TBC1 domain family, member 8 (Tbc1d8) in Rattus norvegicus

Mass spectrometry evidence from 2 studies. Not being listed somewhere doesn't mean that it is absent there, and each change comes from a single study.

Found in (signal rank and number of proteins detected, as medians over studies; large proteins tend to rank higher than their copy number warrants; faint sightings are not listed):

- INS-1E cells — #3700 of 10000 (1 study)

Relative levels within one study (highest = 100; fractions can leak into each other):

- fractions of INS-1E cells: cytoplasm 100, whole 47, nucleus 10, membranes 9

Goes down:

- thapsigargin 200 nM (24 h) vs untreated, in rat INS-1E insulinoma cells: 1.4x (n=2)

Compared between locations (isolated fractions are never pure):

- cytoplasm vs total lysate, in Rattus norvegicus INS-1E cells: 1.6x higher (n=3)
- membrane fraction vs total lysate, in Rattus norvegicus INS-1E cells: 6.4x lower (n=3)
- nucleus vs total lysate, in Rattus norvegicus INS-1E cells: 5.1x lower (n=3)